== faah-4, Monoglyceride lipase faah-4 in Caenorhabditis elegans [Q9U217] ==

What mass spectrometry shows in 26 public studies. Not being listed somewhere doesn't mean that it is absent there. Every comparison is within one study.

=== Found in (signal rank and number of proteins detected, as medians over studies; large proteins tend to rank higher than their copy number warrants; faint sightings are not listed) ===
- embryo: rank 710 of 1900 (1 study)
- L4 larva: rank 1600 of 6000 (1 study)
- whole animal: rank 1700 of 4700 (4 studies, 1500 to 3000)
- adult worm: rank 1100 of 1900 (1 study)
- whole organism: rank 1700 of 4100 (6 studies, 1500 to 2100)
- gravid adult: rank 1500 of 3400 (1 study)
- intestine: rank 1300 of 2100 (1 study)
- dauer larva: rank 1800 of 3100 (1 study)
- whole body: rank 2400 of 5200 (6 studies, 1800 to 3000)
- larva: rank 1900 of 3300 (1 study)
- gonad: rank 1700 of 2500 (1 study)
- young adult: rank 2700 of 5200 (2 studies, 2300 to 3100)

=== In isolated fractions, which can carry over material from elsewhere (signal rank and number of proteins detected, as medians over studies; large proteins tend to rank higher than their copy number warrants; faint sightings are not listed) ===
- L4 larva, mitochondria: rank 750 of 5900 (1 study)

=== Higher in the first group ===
- adult day 10 vs adult day 1, in single whole adult Caenorhabditis elegans worms: 1.7-fold (n=10)
- adult day 5 vs adult day 1, in single whole adult Caenorhabditis elegans worms: 1.7-fold (n=11)
- added Sip1 vs no added chaperone, in insoluble fraction of lysate from non-synchronized hsp-17 deletion Caenorhabditis elegans heated at 37 °C: 16-fold (n=4)

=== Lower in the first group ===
- UV-B (60 mJ/cm2, 6 h) vs mock treatment, in whole L1 larvae of Caenorhabditis elegans lin-52(n771) mutants: 2.3-fold (n=5)
- added Hsp17 vs no added chaperone, in soluble fraction of lysate from non-synchronized hsp-17 deletion Caenorhabditis elegans heated at 37 °C: 1.7-fold (n=4)
- added Sip1 vs no added chaperone, in soluble fraction of lysate from non-synchronized hsp-17 deletion Caenorhabditis elegans heated at 37 °C: 4.3-fold (n=4)

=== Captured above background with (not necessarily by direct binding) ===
- Sip1 pull-down vs pre-immune serum control, at 20 °C, in antiserum co-immunoprecipitations from lysate of mixed-stage Caenorhabditis elegans worms: 2.6-fold (n=3)
- UNC-45-miniTurbo proximity labelling vs UNC-45-FLAG negative control, in streptavidin pull-downs from young adult Caenorhabditis elegans with transgenes expressed in body wall muscle: quantified only in UNC-45 miniTurbo (n=5)

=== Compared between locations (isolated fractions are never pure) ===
- gonad vs intestine, single-worm tissue, in Caenorhabditis elegans: 2.3-fold lower (n=6)